ATP synthase subunit O, mitochondrial (APZ42_016083) in Daphnia magna

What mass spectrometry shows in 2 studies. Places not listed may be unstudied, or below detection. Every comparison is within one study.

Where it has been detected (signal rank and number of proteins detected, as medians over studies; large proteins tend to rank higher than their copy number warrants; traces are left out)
  whole body  #180 of 4400 (1 study)
  gut  #220 of 5000 (1 study)
  whole organism  #390 of 2300 (1 study)